== SOD1 Superoxide dismutase [Cu-Zn] in Equus caballus ==

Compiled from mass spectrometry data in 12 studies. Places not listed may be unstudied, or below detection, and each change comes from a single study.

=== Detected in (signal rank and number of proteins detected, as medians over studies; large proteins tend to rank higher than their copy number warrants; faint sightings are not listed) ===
• endometrium  #18 of 2000 (1 study)
• superficial digital flexor tendon  #68 of 4600 (1 study)
• common digital extensor tendon  #74 of 3800 (1 study)
• articular cartilage  #74 of 3000 (1 study)
• left atrium  #80 of 3100 (3 studies, 61 to 640)
• deep digital flexor tendon  #100 of 3900 (1 study)
• blood serum  #13 of 20 (1 study)
• right atrium  #280 of 3900 (2 studies, 57 to 510)
• seminal plasma  #110 of 550 (1 study)
• dental pulp  #160 of 880 (1 study)
• myofibroblasts  #310 of 3200 (1 study)
• left ventricle  #360 of 3600 (2 studies, 70 to 660)
• uterine fluid  #140 of 360 (1 study)
• right ventricle  #550 of 4600 (1 study)
• yolk sac fluid  #420 of 660 (1 study)

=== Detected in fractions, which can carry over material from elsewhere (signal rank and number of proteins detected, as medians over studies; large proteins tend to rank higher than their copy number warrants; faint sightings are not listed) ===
• blood plasma, depleted of abundant proteins  #260 of 930 (1 study)